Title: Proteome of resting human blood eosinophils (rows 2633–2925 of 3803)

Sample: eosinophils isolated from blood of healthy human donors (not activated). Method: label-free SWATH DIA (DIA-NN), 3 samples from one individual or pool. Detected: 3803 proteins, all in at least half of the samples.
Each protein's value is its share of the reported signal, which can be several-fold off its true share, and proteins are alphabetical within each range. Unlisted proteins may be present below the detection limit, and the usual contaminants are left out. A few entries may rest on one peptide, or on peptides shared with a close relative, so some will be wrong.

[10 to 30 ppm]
* ABR [Q12979]
* ACSL5 [Q9ULC5]
* ACSS2 [Q9NR19]
* ADA [P00813]
* ALDH18A1 [P54886]
* AP3D1 [O14617]
* APOO [Q9BUR5]
* ARID3A [Q99856]
* ARL3 [P36405]
* ARL6IP4 [Q66PJ3]
* ARMC8 [Q8IUR7]
* ASB6 [Q9NWX5]
* ASF1A [Q9Y294]
* ATG4C [Q96DT6]
* ATP13A1 [Q9HD20]
* ATP6V0A1 [Q93050]
* BDH1 [Q02338]
* BORCS5 [Q969J3]
* BORCS6 [Q96GS4]
* BORCS7 [Q96B45]
* BRCC3 [P46736]
* BZW2 [Q9Y6E2]
* C2CD5 [Q86YS7]
* C4B [P0C0L5]
* CALU [O43852]
* CAMKK2 [Q96RR4]
* CCDC47 [Q96A33]
* CD2BP2 [O95400]
* CD82 [P27701]
* CDC40 [O60508]
* CDC73 [Q6P1J9]
* CDS2 [O95674]
* CENPV [Q7Z7K6]
* CKAP5 [Q14008]
* CLCN7 [P51798]
* CLN5 [O75503]
* CMAS [Q8NFW8]
* COG7 [P83436]
* COMMD6 [Q7Z4G1]
* COMMD8 [Q9NX08]
* COQ8A [Q8NI60]
* CPNE2 [Q96FN4]
* CPSF2 [Q9P2I0]
* CRELD2 [Q6UXH1]
* CRNKL1 [Q9BZJ0]
* CSNK1A1 [P48729]
* CTBP2 [P56545]
* CTCF [P49711]
* CTDP1 [Q9Y5B0]
* CTPS2 [Q9NRF8]
* CUL1 [Q13616]
* CUL5 [Q93034]
* DCAF1 [Q9Y4B6]
* DENND1C [Q8IV53]
* DERL1 [Q9BUN8]
* DHX16 [O60231]
* DNM1 [Q05193]
* DOCK5 [Q9H7D0]
* DPM3 [Q9P2X0]
* DPP9 [Q86TI2]
* DRG2 [P55039]
* EFL1 [Q7Z2Z2]
* EFR3A [Q14156]
* EIF1 [P41567]
* EIF2AK2 [P19525]
* ELF1 [P32519]
* ELP1 [O95163]
* EMB [Q6PCB8]
* ENPP7/ENPP4 [Q6UWV6]
* EPDR1 [Q9UM22]
* ETHE1 [O95571]
* EXOSC6 [Q5RKV6]
* EXOSC8 [Q96B26]
* FAF1 [Q9UNN5]
* FAHD1 [Q6P587]
* FAM120A [Q9NZB2]
* FAM136A [Q96C01]
* FAM32A [Q9Y421]
* FARSA [Q9Y285]
* FLI1 [Q01543]
* GALNT1 [Q10472]
* GATA2 [P23769]
* GBF1 [Q92538]
* GDAP2 [Q9NXN4]
* GET4 [Q7L5D6]
* GFOD1 [Q9NXC2]
* GGA2 [Q9UJY4]
* GID8 [Q9NWU2]
* GIT1 [Q9Y2X7]
* GLS [O94925]
* GNAZ/GNAQ/GNA13 [P19086]
* GSTM3 [P21266]
* GTF2H1 [P32780]
* GTPBP1 [O00178]
* H6PD [O95479]
* HERC4 [Q5GLZ8]
* HIBCH [Q6NVY1]
* HIKESHI [Q53FT3]
* HINT2 [Q9BX68]
* HINT3 [Q9NQE9]
* HLA-DRA [P01903]
* HOOK3 [Q86VS8]
* HSPH1 [Q92598]
* IFT25 [Q9Y547]
* IGHV1-69D/IGHV1-3/IGHV1-69/… [A0A0B4J2H0]
* IMPACT [Q9P2X3]
* IPO7 [O95373]
* IPO9 [Q96P70]
* IRGQ [Q8WZA9]
* JPT2 [Q9H910]
* LAIR1 [Q6GTX8]
* LAS1L [Q9Y4W2]
* LCMT1 [Q9UIC8]
* LETM1 [O95202]
* LRPPRC [P42704]
* LRRC20 [Q8TCA0]
* LRSAM1 [Q6UWE0]
* LSS [P48449]
* LUC7L3 [O95232]
* MAP2K1 [Q02750]
* MAP2K4/MAP2K3 [P45985]
* MBD1 [Q9UIS9]
* MCEE [Q96PE7]
* MCFD2 [Q8NI22]
* MEMO1 [Q9Y316]
* MGST1 [P10620]
* MIA3 [Q5JRA6]
* MIER1 [Q8N108]
* MMS19 [Q96T76]
* MSH2 [P43246]
* MSRB1 [Q9NZV6]
* MTHFD2 [P13995]
* MTMR3 [Q13615]
* MYD88 [Q99836]
* MYG1 [Q9HB07]
* MYO1E [Q12965]
* NAA16/NAA15 [Q6N069]
* NCK1 [P16333]
* NCK2 [O43639]
* NDE1 [Q9NXR1]
* NDUFA10 [O95299]
* NDUFA12 [Q9UI09]
* NDUFA8 [P51970]
* NDUFA9 [Q16795]
* NDUFB10 [O96000]
* NDUFS2 [O75306]
* NDUFS3 [O75489]
* NDUFS7 [O75251]
* NOM1 [Q5C9Z4]
* NOMO2 [Q5JPE7]
* NUDCD1 [Q96RS6]
* NUDT2 [P50583]
* NUP153 [P49790]
* NUP58 [Q9BVL2]
* NUP88 [Q99567]
* NXF1 [Q9UBU9]
* NXT2 [Q9NPJ8]
* OSTM1 [Q86WC4]
* PBRM1 [Q86U86]
* PDE6D [O43924]
* PEAK3 [Q6ZS72]
* PHPT1 [Q9NRX4]
* PI4KA [P42356]
* PIGK [Q92643]
* PIK3CB [P42338]
* PIP4P1 [Q86T03]
* PM20D2 [Q8IYS1]
* POLDIP3 [Q9BY77]
* POLR2C [P19387]
* PON1 [P27169]
* PPME1 [Q9Y570]
* PPP3CC [P48454]
* PPP4R3A [Q6IN85]
* PRP4K [Q13523]
* PRPF38B [Q5VTL8]
* PRPS1 [P60891]
* PSEN1 [P49768]
* PUDP [Q08623]
* PYGM [P11217]
* RAB43 [Q86YS6]
* RABGGTB [P53611]
* RAP1GAP2 [Q684P5]
* RAP1GDS1 [P52306]
* RAP2C [Q9Y3L5]
* RASA2 [Q15283]
* RBCK1 [Q9BYM8]
* RBM6/RBM10 [P78332]
* REL [Q04864]
* REPS2/REPS1 [Q8NFH8]
* RFC2 [P35250]
* RFT1 [Q96AA3]
* RHOT2 [Q8IXI1]
* RIGI [O95786]
* RNMT [O43148]
* RTF1 [Q92541]
* RUNX1 [Q01196]
* RUNX2 [Q13950]
* RUNX3/RUNX2 [Q13761]
* RUSF1 [Q96GQ5]
* S100A10 [P60903]
* SAMD9 [Q5K651]
* SCARB2 [Q14108]
* SCRN2 [Q96FV2]
* SEC23B [Q15437]
* SEMA7A [O75326]
* SFXN3 [Q9BWM7]
* SHPK [Q9UHJ6]
* SLC25A12/SLC25A13 [O75746]
* SLC8B1 [Q6J4K2]
* SLCO4C1 [Q6ZQN7]
* SMNDC1 [O75940]
* SNF8 [Q96H20]
* SNX17 [Q15036]
* SRPK2/SRPK1/SRPK3 [P78362]
* SRPRB [Q9Y5M8]
* STAG1 [Q8WVM7]
* STAMBP [O95630]
* STK38 [Q15208]
* STX5 [Q13190]
* STX8 [Q9UNK0]
* TBC1D13 [Q9NVG8]
* TBC1D9B [Q66K14]
* TFRC [P02786]
* TIMM8A [O60220]
* TM9SF3 [Q9HD45]
* TMEM192 [Q8IY95]
* TMUB1 [Q9BVT8]
* TNIK [Q9UKE5]
* TOR1B [O14657]
* TRAFD1 [O14545]
* TRAPPC12 [Q8WVT3]
* TRAPPC5 [Q8IUR0]
* TRAPPC6B [Q86SZ2]
* TRIM65 [Q6PJ69]
* TUBGCP2 [Q9BSJ2]
* TXNRD2 [Q9NNW7]
* UAP1L1 [Q3KQV9]
* UBAC2 [Q8NBM4]
* UBE2A [P49459]
* UBE2H [P62256]
* UBE3A [Q05086]
* UBXN1 [Q04323]
* UBXN4 [Q92575]
* UBXN6 [Q9BZV1]
* UBXN7 [O94888]
* UGDH [O60701]
* UMPS [P11172]
* UPP1 [Q16831]
* USF2 [Q15853]
* USP24 [Q9UPU5]
* VAC14 [Q08AM6]
* VPS13A [Q96RL7]
* VPS8 [Q8N3P4]
* WASHC4 [Q2M389]
* WASHC5 [Q12768]
* WBP11 [Q9Y2W2]
* WDR70 [Q9NW82]
* YLPM1 [P49750]
* ZC3H11A [O75152]
* ZNF526 [Q8TF50]
* ZNF706 [Q9Y5V0]

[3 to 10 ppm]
* AKAP8L [Q9ULX6]
* AOAH [P28039]
* ARRDC1 [Q8N5I2]
* ATP2B1/ATP2B4/ATP2B2 [P20020]
* BTF3 [P20290]
* CDK6 [Q00534]
* CNOT1 [A5YKK6]
* CPSF3 [Q9UKF6]
* CSTF3 [Q12996]
* DCTD [P32321]
* DNPEP [Q9ULA0]
* ECPAS [Q5VYK3]
* EIF3C [Q99613]
* ERBIN [Q96RT1]
* FHOD1 [Q9Y613]
* GLG1 [Q92896]
* ITGA6 [P23229]
* IWS1 [Q96ST2]
* LEMD2 [Q8NC56]
* LYPLAL1 [Q5VWZ2]
* MIDEAS [Q6PJG2]
* MORC3 [Q14149]
* MROH1 [Q8NDA8]
* NUDT16L1 [Q9BRJ7]
* NUP54 [Q7Z3B4]
* NUP85 [Q9BW27]
* RNF40 [O75150]
* SEC63 [Q9UGP8]
* STAM [Q92783]
* THOC6 [Q86W42]
* VCPIP1 [Q96JH7]
* ZNF22 [P17026]